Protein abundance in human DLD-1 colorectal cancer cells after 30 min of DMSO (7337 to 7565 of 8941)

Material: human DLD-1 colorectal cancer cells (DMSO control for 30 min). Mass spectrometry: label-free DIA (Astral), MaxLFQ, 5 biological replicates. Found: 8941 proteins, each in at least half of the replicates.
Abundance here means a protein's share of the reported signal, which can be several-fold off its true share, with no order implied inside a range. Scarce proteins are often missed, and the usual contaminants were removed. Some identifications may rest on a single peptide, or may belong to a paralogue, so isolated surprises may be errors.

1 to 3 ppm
- ABCC5
- ABHD14A
- ABHD17C
- ABHD5
- ADA
- ADNP2
- AEBP2
- ALDH3B1
- ALKBH6
- AMACR
- ANAPC11
- ANKRD26
- ANKRD44
- APEX2
- APPBP2
- AREG
- ARHGEF26
- ARMCX5
- ARSA
- ASCL2
- ATG4C
- AZI2
- B3GALT6
- BBS7
- BHLHA15
- BMPR1A
- BOK
- BRIP1
- BTBD10
- C15orf39
- CASP9
- CBX2
- CCDC167
- CCDC28A
- CCNE1
- CDC42SE2
- CDK19
- CDKN2C
- CEBPZOS
- CENPL
- CFAP410
- CHEK2
- CHSY1
- CNTROB
- CPEB4
- CRTC2
- CSF1
- CSGALNACT2
- CSPP1
- CXCL16
- CYTH1
- DCBLD1
- DENND1A
- DNAJB2
- EFHD1
- EHF
- ENGASE
- ESAM
- FABP1
- FAM120C
- FAM161A
- FAM168A
- FAM3A
- FAM76A
- FAM83F
- FAM89A
- FASTKD1
- FBRS
- FBXL17
- FBXO38
- FCHSD2
- FERRY3
- FGF2
- FHIP2B
- FKRP
- FRMD5
- FRRS1
- FZD3
- GAB1
- GFPT2
- GNA12
- GON4L
- GPATCH2
- GTPBP2
- GTPBP8
- HERC1
- HRH1
- HYCC2
- HYKK
- IFI27L2
- IGSF3
- IL10RB
- IPMK
- JADE2
- JADE3
- JMJD4
- KANSL3
- KAT14
- KATNAL1
- KBTBD11
- KCTD20
- KIF18A
- KLHDC2
- KLHL15
- KLHL5
- LIMK2
- LPIN2
- LRR1
- LRRC75A
- LTO1
- MAFK
- MAP3K1
- MAP3K21
- MAP3K3
- MAPK12
- MAST3
- MGAT4A
- MIER3
- MMACHC
- MRC2
- MRFAP1L2
- MUC20
- MUTYH
- NAT1
- NECTIN4
- NEK4
- NFATC3
- NICOL1
- NIPAL3
- NOTCH1
- NPRL2
- OBI1
- ORMDL3
- PALM3
- PCNX3
- PDE5A
- PGAP4
- PHF12
- PHKA2
- PIAS4
- PIGB
- POC5
- POGLUT2
- POLG
- POMGNT1
- PORCN
- PPP1R35
- PPTC7
- PRDM15
- PRKAR2B
- PRKD3
- PROS1
- PTPN3
- PWWP2A
- PWWP2B
- PYROXD2
- RAB28
- RAD54B
- RAD9A
- RALGAPA2
- RBKS
- RBM23
- RETREG1
- RFX7
- RHBDF1
- RILPL2
- RMDN2
- RNF146
- RNF168
- RNF4
- RPUSD4
- SAMD12
- SELENOS
- SEMA3A
- SEMA4B
- SEPHS2
- SEPSECS
- SHFL
- SHQ1
- SIDT2
- SLC15A4
- SLC26A2
- SLC29A2
- SLC38A7
- SLC66A2
- SLC7A11
- SLCO4A1
- SLX4IP
- SMG5
- SMPD1
- SNRNP35
- SNX13
- SNX14
- SNX19
- SP6
- SPA17
- SREBF2
- STK32C
- SUV39H1
- SWI5
- TARBP1
- TCF7L2
- TECPR2
- TEX261
- TGFBR2
- THNSL2
- TMC4
- TMEM38A
- TNFAIP8L3
- TRPS1
- TTC31
- UNC119
- USP38
- VRK3
- YDJC
- YIPF1
- YIPF2
- ZBTB2
- ZBTB40
- ZBTB48
- ZC3H6
- ZDHHC9
- ZFYVE9
- ZNF131
- ZNF292
- ZNF395
- ZNF408
- ZNF639
- ZNF691